# CLOCK chromatin immunoprecipitation versus IgG control in mouse kidney at ZT4

Kidneys from C57BL/6N mice were collected at ZT4, early in the light phase when CLOCK/BMAL1 drives transcription. The tissue was crosslinked with formaldehyde, and sheared nuclear chromatin was immunoprecipitated with an anti-CLOCK antibody or with non-specific IgG. CLOCK partners with BMAL1 to activate circadian target genes.

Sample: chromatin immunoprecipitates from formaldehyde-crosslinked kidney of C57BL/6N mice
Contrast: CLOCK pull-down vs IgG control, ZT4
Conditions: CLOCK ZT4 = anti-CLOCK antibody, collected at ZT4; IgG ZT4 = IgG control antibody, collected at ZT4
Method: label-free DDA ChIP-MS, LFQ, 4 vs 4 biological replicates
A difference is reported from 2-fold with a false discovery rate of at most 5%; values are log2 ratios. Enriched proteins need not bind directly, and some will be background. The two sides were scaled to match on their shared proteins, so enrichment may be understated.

Of 2377 proteins compared, 22 were enriched.

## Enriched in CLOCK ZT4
symbol	accession	description	log2_fold_change	same_direction_in
Tjp2	Q9Z0U1	Tight junction protein 2	+1.8	4/4
Tjp3	Q9QXY1	Tight junction protein ZO-3	+1.8	4/4
Cgn	P59242	Cingulin	+1.7	4/4
Flii	Q9JJ28	Protein flightless-1 homolog	+1.7	4/4
Tjp1	P39447	Tight junction protein 1	+1.6	4/4
Pspc1	Q8R326	Paraspeckle component 1	+1.5	4/4

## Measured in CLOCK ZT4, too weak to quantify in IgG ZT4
gene	protein_id	name	replicates_detected
Clock	O08785	Circadian locomoter output cycles protein kaput	4/4
Npas2	P97460	Neuronal PAS domain-containing protein 2	4/4
Bmal1	Q9WTL8	Basic helix-loop-helix ARNT-like protein 1	4/4
Cd47	Q61735	Leukocyte surface antigen CD47	4/4
Snrpb2	Q9CQI7	U2 small nuclear ribonucleoprotein B''	4/4
Cdh5	P55284	Cadherin-5	4/4
Shank3	Q4ACU6	SH3 and multiple ankyrin repeat domains protein 3	4/4
Emc2	Q9CRD2	ER membrane protein complex subunit 2	4/4
Efr3a	Q8BG67	Protein EFR3 homolog A	4/4
Magix	Q4KL35	PDZ domain-containing protein MAGIX	4/4
Atp6v1c2	Q99L60	V-type proton ATPase subunit C 2	4/4
Tp53bp2	Q8CG79	Apoptosis-stimulating of p53 protein 2	4/4
Nphs2	Q91X05	Podocin	4/4
Magi1	Q6RHR9	Membrane-associated guanylate kinase, WW and PDZ domain-containing protein 1	4/4
Efhd2	Q9D8Y0	EF-hand domain-containing protein D2	4/4
Nadsyn1	Q711T7	Glutamine-dependent NAD(+) synthetase	4/4

CLOCK was detected only in the CLOCK pull-downs, together with BMAL1 and NPAS2. Tight-junction proteins (ZO-1, ZO-2, ZO-3 and cingulin) and the paraspeckle protein PSPC1 were also enriched. The kidney is highly vascular, and endothelial proteins such as VE-cadherin (Cdh5) among the enriched rows may come from blood vessels rather than from tubular cells.